Proteasome subunit alpha type-1 (PSMA1), Macaca fascicularis [Q4R3H2]

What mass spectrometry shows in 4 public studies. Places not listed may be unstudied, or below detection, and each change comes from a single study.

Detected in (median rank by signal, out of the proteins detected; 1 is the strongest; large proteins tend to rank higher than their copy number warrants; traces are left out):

- sperm	no. 280 of 1500 (1 study)
- liver	no. 490 of 4300 (1 study)
- cerebral cortex	no. 990 of 5300 (1 study)
- spinal cord	no. 1100 of 5200 (1 study)

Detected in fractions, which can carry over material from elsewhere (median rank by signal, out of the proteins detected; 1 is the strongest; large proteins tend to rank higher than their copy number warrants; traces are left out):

- cerebral cortex, synaptosomes	no. 290 of 7900 (1 study)